Protein composition of the cytosolic fraction of Paradiplonema papillatum (1 to 226 of 1582)

Cells of the marine diplonemid Paradiplonema papillatum were broken by nitrogen cavitation in an isotonic sorbitol buffer. The lysate was spun through a two-step sucrose gradient, and the material that stayed above the 36% sucrose layer was taken as the cytosol. Diplonemids are sister to kinetoplastids such as trypanosomes.

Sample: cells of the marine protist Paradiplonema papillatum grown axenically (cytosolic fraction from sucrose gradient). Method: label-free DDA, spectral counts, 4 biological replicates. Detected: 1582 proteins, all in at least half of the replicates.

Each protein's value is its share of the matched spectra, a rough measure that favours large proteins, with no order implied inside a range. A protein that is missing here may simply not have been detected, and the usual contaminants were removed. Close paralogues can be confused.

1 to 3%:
• DIPPA_12141.mRNA.1 Elongation factor 2
• DIPPA_22115.mRNA.1 Heat shock 70 kDa protein
• DIPPA_28762.mRNA.1

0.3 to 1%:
• DIPPA_00705.mRNA.1
• DIPPA_01753.mRNA.1 Chaperonin HSP60, mitochondrial
• DIPPA_01831.mRNA.1 Enolase
• DIPPA_03543.mRNA.1 mRNA export factor elf1
• DIPPA_03893.mRNA.1 Cell division cycle protein 48 homolog
• DIPPA_05161.mRNA.1
• DIPPA_05719.mRNA.1 hypothetical protein
• DIPPA_05931.mRNA.1
• DIPPA_06821.mRNA.1 Heat shock 70 kDa protein 14
• DIPPA_07820.mRNA.1 Aconitate hydratase 3 mitochondrial
• DIPPA_07822.mRNA.1
• DIPPA_08914.mRNA.1 ATP-dependent RNA helicase DDX60
• DIPPA_09821.mRNA.1 argonaute-like protein 1
• DIPPA_10731.mRNA.1
• DIPPA_11052.mRNA.1
• DIPPA_11063.mRNA.1
• DIPPA_11297.mRNA.1
• DIPPA_12368.mRNA.1
• DIPPA_12372.mRNA.1
• DIPPA_15658.mRNA.1 5-methyltetrahydropteroyltriglutamate--homocysteine methyltransferase
• DIPPA_15717.mRNA.1
• DIPPA_16498.mRNA.1
• DIPPA_18917.mRNA.1 Clathrin heavy chain
• DIPPA_21793.mRNA.1 Probable ATP-citrate synthase
• DIPPA_23023.mRNA.1 S-adenosylmethionine synthase
• DIPPA_23476.mRNA.1
• DIPPA_23635.mRNA.1 Fatty acid synthase subunit beta (FAS I)
• DIPPA_24804.mRNA.1
• DIPPA_25904.mRNA.1 hypothetical protein
• DIPPA_26973.mRNA.1
• DIPPA_27834.mRNA.1
• DIPPA_30827.mRNA.1 Glutamate dehydrogenase 2
• DIPPA_32821.mRNA.1 Myosin-I heavy chain
• DIPPA_33414.mRNA.1 ATP-dependent RNA helicase DBP2
• DIPPA_33563.mRNA.1 Isocitrate dehydrogenase 2
• DIPPA_33940.mRNA.1
• DIPPA_34173.mRNA.1 Transaldolase 1
• DIPPA_70165.mRNA.1

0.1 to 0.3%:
• DIPPA_00204.mRNA.1
• DIPPA_00207.mRNA.1
• DIPPA_00466.mRNA.1 Asparagine--tRNA ligase cytoplasmic
• DIPPA_00523.mRNA.1
• DIPPA_00681.mRNA.1 hypothetical protein
• DIPPA_00717.mRNA.1 Probable methylmalonate-semialdehyde dehydrogenase mitochondrial
• DIPPA_00833.mRNA.1 Casein kinase I
• DIPPA_00907.mRNA.1
• DIPPA_00946.mRNA.1 Quinone oxidoreductase
• DIPPA_00959.mRNA.1 tRNA-aminoacylation cofactor ARC1
• DIPPA_01198.mRNA.1
• DIPPA_01301.mRNA.1
• DIPPA_01402.mRNA.1 Dihydrolipoyl dehydrogenase
• DIPPA_01494.mRNA.1 hypothetical protein
• DIPPA_01513.mRNA.1 Aspartate aminotransferase mitochondrial
• DIPPA_02090.mRNA.1 Peptidyl-prolyl cis-trans isomerase B
• DIPPA_02342.mRNA.1 Malate dehydrogenase 2 mitochondrial
• DIPPA_02852.mRNA.1 T-complex protein 1 subunit eta
• DIPPA_02934.mRNA.1
• DIPPA_03297.mRNA.1 Transketolase
• DIPPA_03831.mRNA.1
• DIPPA_03970.mRNA.1 60S ribosomal protein L15
• DIPPA_04057.mRNA.1
• DIPPA_04069.mRNA.1
• DIPPA_04140.mRNA.1 Polypyrimidine tract-binding protein homolog 3
• DIPPA_04546.mRNA.1 Staphylococcal nuclease domain-containing protein 1
• DIPPA_04599.mRNA.1 Serine hydroxymethyltransferase 4
• DIPPA_04617.mRNA.1 6-phosphogluconate dehydrogenase decarboxylating
• DIPPA_04963.mRNA.1 hypothetical protein
• DIPPA_05326.mRNA.1
• DIPPA_05558.mRNA.1 hypothetical protein TraAM80_06864
• DIPPA_05599.mRNA.1
• DIPPA_05630.mRNA.1 Fumarylacetoacetase
• DIPPA_05673.mRNA.1 60S ribosomal protein L10
• DIPPA_05840.mRNA.1 40S ribosomal protein S7
• DIPPA_06236.mRNA.1 Protein SCP160
• DIPPA_06384.mRNA.1
• DIPPA_06407.mRNA.1
• DIPPA_06546.mRNA.1 hypothetical protein
• DIPPA_06574.mRNA.1 60S ribosomal protein L18a-2
• DIPPA_06919.mRNA.1 hypothetical protein
• DIPPA_07010.mRNA.1 conserved hypothetical protein
• DIPPA_07327.mRNA.1 T-complex protein 1 subunit beta
• DIPPA_07332.mRNA.1 Tryptophan 2 3-dioxygenase 2
• DIPPA_07423.mRNA.1 Probable citrate synthase mitochondrial
• DIPPA_07808.mRNA.1 40S ribosomal protein SA
• DIPPA_07823.mRNA.1 60S ribosomal protein L17
• DIPPA_07834.mRNA.1 40S ribosomal protein S1-A
• DIPPA_07837.mRNA.1 40S ribosomal protein S10-1
• DIPPA_07851.mRNA.1
• DIPPA_08083.mRNA.1
• DIPPA_08178.mRNA.1
• DIPPA_08356.mRNA.1
• DIPPA_08536.mRNA.1
• DIPPA_09048.mRNA.1
• DIPPA_09352.mRNA.1
• DIPPA_09473.mRNA.1 hypothetical protein
• DIPPA_09508.mRNA.1 Polyadenylate-binding protein cytoplasmic and nuclear
• DIPPA_09584.mRNA.1 Chaperone protein ClpB1
• DIPPA_10221.mRNA.1 hypothetical protein
• DIPPA_10360.mRNA.1 Coronin-A
• DIPPA_10363.mRNA.1 Hsp70-Hsp90 organizing protein 3
• DIPPA_10826.mRNA.1 40S ribosomal protein S2-2
• DIPPA_10854.mRNA.1
• DIPPA_10947.mRNA.1 Phosphoenolpyruvate carboxykinase
• DIPPA_11393.mRNA.1
• DIPPA_11530.mRNA.1 60S ribosomal protein L8-1
• DIPPA_11681.mRNA.1 Glutathione-independent glyoxalase HSP31
• DIPPA_11797.mRNA.1 Glutathione S-transferase 4
• DIPPA_12052.mRNA.1
• DIPPA_12072.mRNA.1 hypothetical protein
• DIPPA_12097.mRNA.1
• DIPPA_12133.mRNA.1 Probable nucleoredoxin 3
• DIPPA_12519.mRNA.1 40S ribosomal protein S6
• DIPPA_12590.mRNA.1 Arginine--tRNA ligase
• DIPPA_13417.mRNA.1 Viral cathepsin
• DIPPA_13427.mRNA.1
• DIPPA_13474.mRNA.1 ERBB-3 BINDING PROTEIN 1
• DIPPA_13585.mRNA.1
• DIPPA_14118.mRNA.1
• DIPPA_14793.mRNA.1 Polyadenylate-binding protein cytoplasmic and nuclear
• DIPPA_15213.mRNA.1 T-complex protein 1 subunit delta
• DIPPA_15219.mRNA.1
• DIPPA_15475.mRNA.1 Phosphoenolpyruvate carboxykinase
• DIPPA_15650.mRNA.1
• DIPPA_15896.mRNA.1 Protein disulfide-isomerase
• DIPPA_16334.mRNA.1 Aldose reductase B
• DIPPA_16497.mRNA.1
• DIPPA_16555.mRNA.1
• DIPPA_16694.mRNA.1 Probable UDP-galactopyranose mutase
• DIPPA_16866.mRNA.1 Peptidyl-prolyl cis-trans isomerase
• DIPPA_17054.mRNA.1
• DIPPA_17145.mRNA.1 Alanine--tRNA ligase
• DIPPA_18294.mRNA.1 Glyceraldehyde-3-phosphate dehydrogenase
• DIPPA_18314.mRNA.1 Putative G3BP-like protein
• DIPPA_18784.mRNA.1 hypothetical protein
• DIPPA_18919.mRNA.1 hypothetical protein
• DIPPA_19148.mRNA.1
• DIPPA_19654.mRNA.1 40S ribosomal protein S4
• DIPPA_19810.mRNA.1
• DIPPA_19939.mRNA.1 Aconitate hydratase B
• DIPPA_20103.mRNA.1 Glutathione S-transferase 1 isoform D
• DIPPA_20291.mRNA.1 T-complex protein 1 subunit alpha
• DIPPA_20303.mRNA.1 Putative serine/threonine-protein kinase A
• DIPPA_20584.mRNA.1
• DIPPA_20787.mRNA.1
• DIPPA_20803.mRNA.1 hypothetical protein
• DIPPA_21452.mRNA.1 Acetyl-CoA carboxylase 1
• DIPPA_21500.mRNA.1 60S acidic ribosomal protein P0-1
• DIPPA_21520.mRNA.1 60S ribosomal protein L25
• DIPPA_21522.mRNA.1 40S ribosomal protein S16
• DIPPA_21649.mRNA.1
• DIPPA_21784.mRNA.1
• DIPPA_21916.mRNA.1 Obg-like ATPase 1
• DIPPA_22100.mRNA.1 ATP synthase subunit beta mitochondrial
• DIPPA_22516.mRNA.1 Phosphoribosylaminoimidazole-succinocarboxamide synthase
• DIPPA_22663.mRNA.1 ATP-dependent RNA helicase uap56
• DIPPA_22900.mRNA.1 hypothetical protein
• DIPPA_22978.mRNA.1
• DIPPA_22991.mRNA.1
• DIPPA_23146.mRNA.1
• DIPPA_23181.mRNA.1
• DIPPA_24026.mRNA.1
• DIPPA_24574.mRNA.1
• DIPPA_24665.mRNA.1 Eukaryotic translation initiation factor 3 subunit B
• DIPPA_24802.mRNA.1 60S ribosomal protein L11-1
• DIPPA_24815.mRNA.1 40S ribosomal protein S19-1
• DIPPA_24837.mRNA.1 hypothetical protein
• DIPPA_24838.mRNA.1 40S ribosomal protein S5
• DIPPA_24847.mRNA.1 Triosephosphate isomerase
• DIPPA_25126.mRNA.1 NAD(P)H azoreductase
• DIPPA_25791.mRNA.1 Putative dTDP-D-glucose 4 6-dehydratase
• DIPPA_25876.mRNA.1 Endoplasmin homolog
• DIPPA_25913.mRNA.1 Uncharacterized protein L780
• DIPPA_25972.mRNA.1 hypothetical protein
• DIPPA_26090.mRNA.1
• DIPPA_26297.mRNA.1 T-complex protein 1 subunit epsilon
• DIPPA_26414.mRNA.1
• DIPPA_26600.mRNA.1 T-complex protein 1 subunit zeta 1
• DIPPA_27155.mRNA.1 Polyadenylate-binding protein cytoplasmic and nuclear
• DIPPA_27167.mRNA.1
• DIPPA_27174.mRNA.1 Hsp90 co-chaperone Cdc37
• DIPPA_28055.mRNA.1 GTP-binding nuclear protein spi1
• DIPPA_28182.mRNA.1 La protein homolog
• DIPPA_28285.mRNA.1 Proteasome subunit alpha type-5
• DIPPA_28502.mRNA.1 Methionyl-tRNA formyltransferase
• DIPPA_28752.mRNA.1 Sulfate adenylyltransferase
• DIPPA_29361.mRNA.1 Alcohol dehydrogenase class-3
• DIPPA_30013.mRNA.1 40S ribosomal protein S23
• DIPPA_30071.mRNA.1 Bifunctional purine biosynthesis protein ADE17
• DIPPA_30173.mRNA.1 Adenosine kinase
• DIPPA_30351.mRNA.1
• DIPPA_30384.mRNA.1 hypothetical protein
• DIPPA_30608.mRNA.1 Alpha-xylosidase
• DIPPA_30805.mRNA.1 Fructose-bisphosphate aldolase glycosomal
• DIPPA_30830.mRNA.1 Glutamate dehydrogenase 2
• DIPPA_30862.mRNA.1 40S ribosomal protein S4
• DIPPA_31049.mRNA.1
• DIPPA_31118.mRNA.1 Thermospermine synthase ACAULIS5
• DIPPA_31238.mRNA.1 Eukaryotic translation initiation factor 3 subunit L
• DIPPA_31383.mRNA.1
• DIPPA_31791.mRNA.1 ADP-ribosylation factor-like protein 3
• DIPPA_31861.mRNA.1 T-complex protein 1 subunit gamma
• DIPPA_31879.mRNA.1 60S ribosomal protein L7
• DIPPA_31884.mRNA.1 Probable eukaryotic initiation factor 4A
• DIPPA_32106.mRNA.1
• DIPPA_32260.mRNA.1 hypothetical protein
• DIPPA_32269.mRNA.1 hypothetical protein
• DIPPA_32536.mRNA.1
• DIPPA_33173.mRNA.1 DEAD-box ATP-dependent RNA helicase 8
• DIPPA_33869.mRNA.1 Kinesin heavy chain
• DIPPA_33974.mRNA.1 Major vault protein
• DIPPA_34053.mRNA.1 Acetyl-CoA carboxylase
• DIPPA_34398.mRNA.1 nuclear segregation protein putative
• DIPPA_34765.mRNA.1 Calreticulin
• DIPPA_34874.mRNA.1
• DIPPA_35123.mRNA.1
• DIPPA_35328.mRNA.1 V-type proton ATPase catalytic subunit A
• DIPPA_35596.mRNA.1 Heat shock 70 kDa protein, mitochondrial
• DIPPA_35614.mRNA.1 V-type proton ATPase subunit B
• DIPPA_35624.mRNA.1
• DIPPA_35723.mRNA.1 Uncharacterized RNA-binding protein C328.05
• DIPPA_51020.mRNA.1
• DIPPA_53701.mRNA.1 Adenylate kinase
• TR52446__c0_g1_i3__m.6561 #MITO 1 HMMTOP #PFAM 3 x PF00689.16 Cation_ATPase_C Cation transporting ATPase, C-terminus

Translation factors and ribosomal proteins, HSP70, the TCP-1 chaperonin subunits, clathrin heavy chain, enolase and acetyl-CoA carboxylase are prominent, as expected for cytosol. Mitochondrial matrix proteins such as HSP60 and citrate synthase also rank fairly high, so some organelles probably broke during lysis and the fraction is not pure.